== Proteins captured in spNW30 nanodiscs from mouse liver crude membranes (rows 1–224 of 1573) ==

Liver crude membranes from male C57BL/6J mice on low-fat or high-fat diets were solubilized in detergent. Their proteins were then reconstituted into large spNW30 nanodiscs, which are lipid bilayer patches held in water by a protein scaffold belt. The nanodisc particles were affinity-purified to deplete soluble proteins before digestion. Both diets are combined here to show what the method recovers.

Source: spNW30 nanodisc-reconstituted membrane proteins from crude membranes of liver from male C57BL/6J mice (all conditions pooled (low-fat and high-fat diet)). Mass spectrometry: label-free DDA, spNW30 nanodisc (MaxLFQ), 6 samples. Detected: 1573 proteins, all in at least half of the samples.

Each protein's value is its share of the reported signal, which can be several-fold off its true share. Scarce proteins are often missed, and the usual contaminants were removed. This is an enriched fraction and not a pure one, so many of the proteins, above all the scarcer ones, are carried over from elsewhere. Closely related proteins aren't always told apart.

Gene name	Name	Amount (%)	Detected in	Annotated in
Mgst1	Microsomal glutathione S-transferase 1	3.4	6/6	endoplasmic reticulum and mitochondrion
Mtco2	Cytochrome c oxidase subunit 2	2.2	6/6	mitochondrion
Cyb5a	Cytochrome b5	2.1	6/6	endoplasmic reticulum and microsome membrane
Hba	Hemoglobin subunit alpha	1.9	6/6	
Ugt2b17	UDP-glucuronosyltransferase 2B17	1.6	6/6	endoplasmic reticulum
Glud1	Glutamate dehydrogenase 1, mitochondrial	1.5	6/6	mitochondrion and endoplasmic reticulum
Cox7a2	Cytochrome c oxidase subunit 7A2, mitochondrial	1.2	6/6	mitochondrion
Cox4i1	Cytochrome c oxidase subunit 4 isoform 1, mitochondrial	1.1	6/6	mitochondrion
Atp5f1a	ATP synthase F(1) complex subunit alpha, mitochondrial	0.93	6/6	mitochondrion and cell membrane
Cox5a	Cytochrome c oxidase subunit 5A, mitochondrial	0.9	6/6	mitochondrion
Aadac	Arylacetamide deacetylase	0.84	6/6	endoplasmic reticulum and microsome membrane
Rdh7	Retinol dehydrogenase 7	0.83	6/6	microsome and endoplasmic reticulum
Cyb5r3	NADH-cytochrome b5 reductase 3	0.79	6/6	endoplasmic reticulum and mitochondrion
Cyp2e1	Cytochrome P450 2E1	0.79	6/6	endoplasmic reticulum and microsome membrane
Bhmt	Betaine--homocysteine S-methyltransferase 1	0.76	6/6	cytoplasm and cytosol
Hbb-b1	Hemoglobin subunit beta-1	0.72	6/6	
Cox6c	Cytochrome c oxidase subunit 6C	0.72	6/6	mitochondrion
Uqcrh	Cytochrome b-c1 complex subunit 6, mitochondrial	0.72	6/6	mitochondrion
Ugt1a1	UDP-glucuronosyltransferase 1A1	0.71	6/6	endoplasmic reticulum
Uqcrc1	Cytochrome b-c1 complex subunit 1, mitochondrial	0.7	6/6	mitochondrion
Cyp2d9	Cytochrome P450 2D9	0.69	6/6	endoplasmic reticulum and microsome membrane
Glul	Glutamine synthetase	0.68	6/6	cytoplasm and cytosol
Atp5mf	ATP synthase F(0) complex subunit f, mitochondrial	0.61	6/6	mitochondrion
Cyp2f2	Cytochrome P450 2F2	0.61	6/6	endoplasmic reticulum and microsome membrane
Atp5f1b	ATP synthase F(1) complex catalytic subunit beta, mitochondrial	0.61	6/6	mitochondrion
Cox6a1	Cytochrome c oxidase subunit 6A1, mitochondrial	0.59	6/6	mitochondrion
Vdac1	Non-selective voltage-gated ion channel VDAC1	0.59	6/6	mitochondrion and cell membrane
Pc	Pyruvate carboxylase, mitochondrial	0.58	6/6	mitochondrion
Cyp2d26	Cytochrome P450 2D26	0.56	6/6	endoplasmic reticulum and microsome membrane
Cyc1	Cytochrome c1, heme protein, mitochondrial	0.55	6/6	mitochondrion
Fmo5	Flavin-containing monooxygenase 5	0.54	6/6	microsome membrane and endoplasmic reticulum
Slc25a5	ADP/ATP translocase 2	0.53	6/6	mitochondrion and membrane
Cat	Catalase	0.52	6/6	peroxisome
Uqcrfs1	Cytochrome b-c1 complex subunit Rieske, mitochondrial	0.52	6/6	mitochondrion
Atp5me	ATP synthase F(0) complex subunit e, mitochondrial	0.51	6/6	mitochondrion
Cox5b	Cytochrome c oxidase subunit 5B, mitochondrial	0.5	6/6	mitochondrion
Atp5pb	ATP synthase peripheral stalk subunit b, mitochondrial	0.5	6/6	mitochondrion
Uqcrc2	Cytochrome b-c1 complex subunit 2, mitochondrial	0.48	6/6	mitochondrion
Cisd1	CDGSH iron-sulfur domain-containing protein 1	0.47	6/6	mitochondrion
Atp5pd	ATP synthase peripheral stalk subunit d, mitochondrial	0.45	6/6	mitochondrion
Cox6b1	Cytochrome c oxidase subunit 6B1	0.45	6/6	mitochondrion
Atp5pf	ATP synthase peripheral stalk subunit F6, mitochondrial	0.44	6/6	mitochondrion
Nipsnap1	Protein NipSnap homolog 1	0.43	6/6	mitochondrion
Gulo	L-gulonolactone oxidase	0.42	6/6	microsome membrane and endoplasmic reticulum
Slc27a2	Long-chain fatty acid transport protein 2	0.41	6/6	endoplasmic reticulum and peroxisome
Ass1	Argininosuccinate synthase	0.4	6/6	cytoplasm and cytosol
Cyp2d10	Cytochrome P450 2D10	0.4	6/6	endoplasmic reticulum and microsome membrane
Mtatp8	ATP synthase F(0) complex subunit 8	0.4	6/6	mitochondrion
Cox7c	Cytochrome c oxidase subunit 7C, mitochondrial	0.4	6/6	mitochondrion
Atp5mj	ATP synthase F(0) complex subunit j, mitochondrial	0.39	6/6	mitochondrion
Uqcrb	Cytochrome b-c1 complex subunit 7	0.38	6/6	mitochondrion
Atp5mg	ATP synthase F(0) complex subunit g, mitochondrial	0.38	6/6	mitochondrion
Acsl1	Long-chain-fatty-acid--CoA ligase 1	0.38	6/6	mitochondrion and peroxisome
Mtarc2	Mitochondrial amidoxime reducing component 2	0.36	6/6	mitochondrion and peroxisome
Slc25a3	Solute carrier family 25 member 3	0.36	6/6	mitochondrion
Tmt1b	Thiol S-methyltransferase TMT1B	0.35	6/6	endoplasmic reticulum and lipid droplet
Pgrmc1	Membrane-associated progesterone receptor component 1	0.34	6/6	microsome membrane and endoplasmic reticulum
Pon3	Serum paraoxonase/lactonase 3	0.33	6/6	secreted and extracellular space
Atp5po	ATP synthase peripheral stalk subunit OSCP, mitochondrial	0.33	6/6	mitochondrion
Ndufa8	NADH dehydrogenase [ubiquinone] 1 alpha subcomplex subunit 8	0.33	6/6	mitochondrion
Atp5f1c	ATP synthase F(1) complex subunit gamma, mitochondrial	0.32	6/6	mitochondrion
Lman1	Protein ERGIC-53	0.3	6/6	endoplasmic reticulum and Golgi
Ndufa4	Cytochrome c oxidase subunit NDUFA4	0.3	6/6	mitochondrion
Cyp2c29	Cytochrome P450 2C29	0.29	6/6	endoplasmic reticulum and microsome membrane
Ftcd	Formimidoyltransferase-cyclodeaminase	0.29	6/6	cytoplasm and cytoskeleton
Atp5f1d	ATP synthase F(1) complex subunit delta, mitochondrial	0.28	6/6	mitochondrion
Eef1a1	Elongation factor 1-alpha 1	0.28	6/6	cytoplasm and nucleus
Ugt2a3	UDP-glucuronosyltransferase 2A3	0.28	6/6	membrane
Grhpr	Glyoxylate reductase/hydroxypyruvate reductase	0.28	5/6	
Actb	Actin, cytoplasmic 1	0.28	6/6	cytoplasm and cytoskeleton
Maob	Amine oxidase [flavin-containing] B	0.28	6/6	mitochondrion
Scd1	Acyl-CoA desaturase 1	0.27	6/6	endoplasmic reticulum and microsome membrane
Rpn2	Dolichyl-diphosphooligosaccharide--protein glycosyltransferase subunit 2	0.26	6/6	endoplasmic reticulum
Cps1	Carbamoyl-phosphate synthase [ammonia], mitochondrial	0.26	6/6	mitochondrion and nucleus
Phb2	Prohibitin-2	0.26	6/6	mitochondrion and cytoplasm
Comt	Catechol O-methyltransferase	0.25	6/6	cytoplasm and cell membrane
Ugp2	UTP--glucose-1-phosphate uridylyltransferase	0.25	6/6	cytoplasm
Ephx1	Epoxide hydrolase 1	0.25	6/6	microsome membrane and endoplasmic reticulum
Cyp2c50	Cytochrome P450 2C50	0.25	6/6	endoplasmic reticulum and microsome membrane
Slc27a5	Long-chain fatty acid transport protein 5	0.24	6/6	endoplasmic reticulum and microsome
Atp2a2	Sarcoplasmic/endoplasmic reticulum calcium ATPase 2	0.24	6/6	endoplasmic reticulum and sarcoplasmic reticulum membrane
Ndufv2	NADH dehydrogenase [ubiquinone] flavoprotein 2, mitochondrial	0.24	6/6	mitochondrion
Ugt3a2	UDP-glucuronosyltransferase 3A2	0.24	6/6	membrane
Hsd11b1	11-beta-hydroxysteroid dehydrogenase 1	0.23	6/6	endoplasmic reticulum
Etfdh	Electron transfer flavoprotein-ubiquinone oxidoreductase, mitochondrial	0.23	6/6	mitochondrion
Atp5mk	ATP synthase F(0) complex subunit k, mitochondrial	0.23	6/6	mitochondrion
Ebp	3-beta-hydroxysteroid-Delta(8),Delta(7)-isomerase	0.23	6/6	endoplasmic reticulum and nucleus
Ndufs2	NADH dehydrogenase [ubiquinone] iron-sulfur protein 2, mitochondrial	0.23	6/6	mitochondrion
Ece1	Endothelin-converting enzyme 1	0.23	6/6	cell membrane
Aldh3a2	Aldehyde dehydrogenase family 3 member A2	0.23	6/6	membrane and microsome membrane
Cyb5b	Cytochrome b5 type B	0.22	6/6	mitochondrion
Chdh	Choline dehydrogenase, mitochondrial	0.22	6/6	mitochondrion
Ndufa5	NADH dehydrogenase [ubiquinone] 1 alpha subcomplex subunit 5	0.22	6/6	mitochondrion
Ndufa9	NADH dehydrogenase [ubiquinone] 1 alpha subcomplex subunit 9, mitochondrial	0.22	6/6	mitochondrion
Ndufv1	NADH dehydrogenase [ubiquinone] flavoprotein 1, mitochondrial	0.22	6/6	mitochondrion
Ndufb4	NADH dehydrogenase [ubiquinone] 1 beta subcomplex subunit 4	0.22	6/6	mitochondrion
Ndufs1	NADH-ubiquinone oxidoreductase 75 kDa subunit, mitochondrial	0.22	6/6	mitochondrion
Sdha	Succinate dehydrogenase [ubiquinone] flavoprotein subunit, mitochondrial	0.22	6/6	mitochondrion
Uqcr10	Cytochrome b-c1 complex subunit 9	0.21	6/6	mitochondrion
Canx	Calnexin	0.21	6/6	endoplasmic reticulum and mitochondrion
Ndufc2	NADH dehydrogenase [ubiquinone] 1 subunit C2	0.21	6/6	mitochondrion
Bdh1	D-beta-hydroxybutyrate dehydrogenase, mitochondrial	0.21	6/6	mitochondrion
Arl6ip1	ADP-ribosylation factor-like protein 6-interacting protein 1	0.21	6/6	endomembrane system and endoplasmic reticulum
Ndufs4	NADH dehydrogenase [ubiquinone] iron-sulfur protein 4, mitochondrial	0.21	6/6	mitochondrion
Uqcrq	Cytochrome b-c1 complex subunit 8	0.21	6/6	mitochondrion
Mtch2	Mitochondrial carrier homolog 2	0.21	6/6	mitochondrion
Slc25a13	Electrogenic aspartate/glutamate antiporter SLC25A13, mitochondrial	0.21	6/6	mitochondrion
Mpc2	Mitochondrial pyruvate carrier 2	0.2	6/6	mitochondrion
Ndufb8	NADH dehydrogenase [ubiquinone] 1 beta subcomplex subunit 8, mitochondrial	0.2	6/6	mitochondrion
Por	NADPH--cytochrome P450 reductase	0.2	6/6	endoplasmic reticulum
Phb1	Prohibitin 1	0.2	6/6	mitochondrion and nucleus
Acsl5	Long-chain-fatty-acid--CoA ligase 5	0.2	6/6	mitochondrion and endoplasmic reticulum
Ndufb11	NADH dehydrogenase [ubiquinone] 1 beta subcomplex subunit 11, mitochondrial	0.19	6/6	mitochondrion
Reep6	Receptor expression-enhancing protein 6	0.19	6/6	endoplasmic reticulum and cytoplasmic vesicle
Ndufs3	NADH dehydrogenase [ubiquinone] iron-sulfur protein 3, mitochondrial	0.19	6/6	mitochondrion
Ndufs6	NADH dehydrogenase [ubiquinone] iron-sulfur protein 6, mitochondrial	0.19	6/6	mitochondrion
Fmo1	Flavin-containing monooxygenase 1	0.19	6/6	endoplasmic reticulum
Naa16	N-alpha-acetyltransferase 16, NatA auxiliary subunit	0.19	6/6	
Ndufa13	NADH dehydrogenase [ubiquinone] 1 alpha subcomplex subunit 13	0.19	6/6	mitochondrion and nucleus
Asgr1	Asialoglycoprotein receptor 1	0.19	6/6	membrane
Ugt1a6	UDP-glucuronosyltransferase 1A6	0.18	6/6	microsome and endoplasmic reticulum
Abcd3	ATP-binding cassette sub-family D member 3	0.17	6/6	peroxisome
Cyp2a12	Cytochrome P450 2A12	0.17	6/6	endoplasmic reticulum and microsome membrane
Mtarc1	Mitochondrial amidoxime-reducing component 1	0.17	6/6	mitochondrion and membrane
Mtatp6	ATP synthase F(0) complex subunit a	0.17	6/6	mitochondrion
Pklr	Pyruvate kinase PKLR	0.16	6/6	
Cyp2c54	Cytochrome P450 2C54	0.16	6/6	endoplasmic reticulum and microsome membrane
Fasn	Fatty acid synthase	0.16	6/6	cytoplasm and melanosome
Prpf6	Pre-mRNA-processing factor 6	0.16	6/6	nucleus and nucleoplasm
Ndufs8	NADH dehydrogenase [ubiquinone] iron-sulfur protein 8, mitochondrial	0.16	6/6	mitochondrion
Rpn1	Dolichyl-diphosphooligosaccharide--protein glycosyltransferase subunit 1	0.16	6/6	endoplasmic reticulum
Tmem205	Transmembrane protein 205	0.16	6/6	membrane
Adh1	Alcohol dehydrogenase 1	0.16	6/6	cytoplasm
Rps19	Small ribosomal subunit protein eS19	0.16	6/6	cytoplasm and nucleus
Cpt2	Carnitine O-palmitoyltransferase 2, mitochondrial	0.15	6/6	mitochondrion
Ssr4	Translocon-associated protein subunit delta	0.15	6/6	endoplasmic reticulum
Uox	Uricase	0.15	6/6	peroxisome and mitochondrion
Slc25a10	Mitochondrial dicarboxylate carrier	0.15	6/6	mitochondrion
Ndufs5	NADH dehydrogenase [ubiquinone] iron-sulfur protein 5	0.15	6/6	mitochondrion
Ndufa6	NADH dehydrogenase [ubiquinone] 1 alpha subcomplex subunit 6	0.15	6/6	mitochondrion
Ddost	Dolichyl-diphosphooligosaccharide--protein glycosyltransferase 48 kDa subunit	0.15	6/6	endoplasmic reticulum
Gapdh	Glyceraldehyde-3-phosphate dehydrogenase	0.15	6/6	cytoplasm and cytosol
Vdac2	Non-selective voltage-gated ion channel VDAC2	0.15	6/6	mitochondrion and membrane
Cyp27a1	Sterol 26-hydroxylase, mitochondrial	0.15	6/6	mitochondrion
Aifm1	Apoptosis-inducing factor 1, mitochondrial	0.14	6/6	mitochondrion and cytoplasm
Cyp2c37	Cytochrome P450 2C37	0.14	6/6	endoplasmic reticulum and microsome membrane
Nme2	Nucleoside diphosphate kinase B	0.14	6/6	cytoplasm and cell projection
Mtco1	Cytochrome c oxidase subunit 1	0.14	6/6	mitochondrion
Ndufa12	NADH dehydrogenase [ubiquinone] 1 alpha subcomplex subunit 12	0.14	6/6	mitochondrion
Hspa5	Endoplasmic reticulum chaperone BiP	0.14	6/6	endoplasmic reticulum and melanosome
Mcfd2	Multiple coagulation factor deficiency protein 2 homolog	0.14	6/6	endoplasmic reticulum and Golgi
Bcap31	B-cell receptor-associated protein 31	0.14	6/6	endoplasmic reticulum
Rps20	Small ribosomal subunit protein uS10	0.14	6/6	cytoplasm
Sdhc	Succinate dehydrogenase cytochrome b560 subunit, mitochondrial	0.14	6/6	mitochondrion
Ndufb9	NADH dehydrogenase [ubiquinone] 1 beta subcomplex subunit 9	0.14	6/6	mitochondrion
Cd81	CD81 antigen	0.14	6/6	cell membrane and basolateral cell membrane
Gcdh	Glutaryl-CoA dehydrogenase, mitochondrial	0.13	6/6	mitochondrion
Slco1b2	Solute carrier organic anion transporter family member 1B2	0.13	6/6	cell membrane
Hmgcs2	Hydroxymethylglutaryl-CoA synthase, mitochondrial	0.13	6/6	mitochondrion
Ssr1	Translocon-associated protein subunit alpha	0.13	6/6	endoplasmic reticulum
Kmo	Kynurenine 3-monooxygenase	0.13	6/6	mitochondrion
Acta1	Actin, alpha skeletal muscle	0.13	6/6	cytoplasm and cytoskeleton
Bsg	Basigin	0.13	6/6	cell membrane and photoreceptor inner segment
B2m	Beta-2-microglobulin	0.13	6/6	secreted
Hadhb	Trifunctional enzyme subunit beta, mitochondrial	0.13	6/6	mitochondrion and endoplasmic reticulum
Ndufb10	NADH dehydrogenase [ubiquinone] 1 beta subcomplex subunit 10	0.13	6/6	mitochondrion
Pm20d1	N-fatty-acyl-amino acid synthase/hydrolase PM20D1	0.13	6/6	secreted
Ndufb5	NADH dehydrogenase [ubiquinone] 1 beta subcomplex subunit 5, mitochondrial	0.12	6/6	mitochondrion
Ndrg2	Protein NDRG2	0.12	6/6	cytoplasm and perinuclear region
Prodh	Proline dehydrogenase 1, mitochondrial	0.12	6/6	mitochondrion
Ndufa2	NADH dehydrogenase [ubiquinone] 1 alpha subcomplex subunit 2	0.12	6/6	mitochondrion
Scp2	Sterol carrier protein 2	0.12	6/6	cytoplasm and peroxisome
Plec	Plectin	0.12	6/6	cytoplasm and cytoskeleton
Vdac3	Non-selective voltage-gated ion channel VDAC3	0.12	6/6	mitochondrion and membrane
Atp5f1e	ATP synthase F(1) complex subunit epsilon, mitochondrial	0.12	6/6	mitochondrion
Hadha	Trifunctional enzyme subunit alpha, mitochondrial	0.12	6/6	mitochondrion
Slc2a2	Solute carrier family 2, facilitated glucose transporter member 2	0.12	6/6	cell membrane
H2bc7	Histone H2B type 1-F/J/L	0.12	6/6	nucleus and chromosome
Tmed10	Transmembrane emp24 domain-containing protein 10	0.12	6/6	endoplasmic reticulum and Golgi
Dtx3l	E3 ubiquitin-protein ligase DTX3L	0.12	5/6	cytoplasm and nucleus
Rdh16	Retinol dehydrogenase 16	0.12	6/6	endoplasmic reticulum and microsome membrane
Echs1	Enoyl-CoA hydratase, mitochondrial	0.11	6/6	mitochondrion
Ndufa3	NADH dehydrogenase [ubiquinone] 1 alpha subcomplex subunit 3	0.11	6/6	mitochondrion
Pon1	Serum paraoxonase/arylesterase 1	0.11	6/6	secreted and extracellular space
Ndufa10	NADH dehydrogenase [ubiquinone] 1 alpha subcomplex subunit 10, mitochondrial	0.11	6/6	mitochondrion
Mpc1	Mitochondrial pyruvate carrier 1	0.11	6/6	mitochondrion
Nucb1	Nucleobindin-1	0.11	6/6	Golgi and cytoplasm
Hsd3b5	NADPH-dependent 3-keto-steroid reductase Hsd3b5	0.11	6/6	endoplasmic reticulum and mitochondrion
Elovl5	Very long chain fatty acid elongase 5	0.11	6/6	endoplasmic reticulum and cell projection
Rps10	Small ribosomal subunit protein eS10	0.11	6/6	cytoplasm and nucleus
Hsd17b13	17-beta-hydroxysteroid dehydrogenase 13	0.11	6/6	lipid droplet and endoplasmic reticulum
Fads2	Acyl-CoA 6-desaturase	0.11	6/6	endoplasmic reticulum
Iyd	Iodotyrosine deiodinase 1	0.11	6/6	cell membrane and cytoplasmic vesicle membrane
Sar1b	Small COPII coat GTPase SAR1B	0.11	6/6	endoplasmic reticulum and Golgi
Mtnd4	NADH-ubiquinone oxidoreductase chain 4	0.11	6/6	mitochondrion
Sdhb	Succinate dehydrogenase [ubiquinone] iron-sulfur subunit, mitochondrial	0.11	6/6	mitochondrion
Ninj1	Ninjurin-1	0.1	6/6	cell membrane and synaptic cell membrane
Prdx1	Peroxiredoxin-1	0.1	6/6	cytoplasm
G6pc1	Glucose-6-phosphatase catalytic subunit 1	0.1	6/6	endoplasmic reticulum
Rps15	Small ribosomal subunit protein uS19	0.1	6/6	cytoplasm
Acly	ATP-citrate synthase	0.1	6/6	cytoplasm and cytosol
Dad1	Dolichyl-diphosphooligosaccharide--protein glycosyltransferase subunit DAD1	0.1	6/6	endoplasmic reticulum
Vkorc1	Vitamin K epoxide reductase complex subunit 1	0.1	6/6	endoplasmic reticulum
Ndufb7	NADH dehydrogenase [ubiquinone] 1 beta subcomplex subunit 7	0.1	6/6	mitochondrion
Ndufs7	NADH dehydrogenase [ubiquinone] iron-sulfur protein 7, mitochondrial	0.1	6/6	mitochondrion
H2az1	Histone H2A.Z	0.099	6/6	nucleus and chromosome
Tecr	Very-long-chain enoyl-CoA reductase	0.099	6/6	endoplasmic reticulum
H4c1	Histone H4	0.099	6/6	nucleus and chromosome
Mtnd1	NADH-ubiquinone oxidoreductase chain 1	0.099	6/6	mitochondrion
Fam162a	Protein FAM162A	0.098	6/6	mitochondrion
Lman2	Vesicular integral-membrane protein VIP36	0.098	6/6	Golgi
Atp11c	Phospholipid-transporting ATPase 11C	0.098	6/6	cell membrane and endoplasmic reticulum
Rpl11	Large ribosomal subunit protein uL5	0.098	6/6	nucleus and nucleolus
Cct2	T-complex protein 1 subunit beta	0.097	6/6	cytoplasm
Sult2a8	Sulfotransferase 2A8	0.096	6/6	cytoplasm and cytosol
Gpd2	Glycerol-3-phosphate dehydrogenase, mitochondrial	0.094	6/6	mitochondrion
Slc38a3	Sodium-coupled neutral amino acid transporter 3	0.094	6/6	cell membrane and basolateral cell membrane
Cyp2c70	Cytochrome P450 2C70	0.094	6/6	endoplasmic reticulum and microsome membrane
Cyp7b1	Cytochrome P450 7B1	0.094	6/6	endoplasmic reticulum and microsome membrane
Gys2	Glycogen [starch] synthase, liver	0.092	6/6	
Cyp1a2	Cytochrome P450 1A2	0.092	6/6	endoplasmic reticulum and microsome membrane
Cpt1a	Carnitine O-palmitoyltransferase 1, liver isoform	0.092	6/6	mitochondrion
Ttpa	Alpha-tocopherol transfer protein	0.091	6/6	cytoplasm
Stt3a	Dolichyl-diphosphooligosaccharide--protein glycosyltransferase subunit STT3A	0.09	6/6	endoplasmic reticulum

Inner mitochondrial membrane complexes dominate the list: cytochrome c oxidase subunits (Mtco2, Cox4i1, Cox7a2, Cox5a), complex III subunits and ATP synthase. They sit alongside ER drug-metabolizing enzymes such as Mgst1, cytochrome b5, UDP-glucuronosyltransferases, several cytochromes P450, Fmo5 and Aadac. Soluble cytosolic enzymes appear less prominent than in crude membrane digests. Hemoglobin is still detected, reflecting residual blood.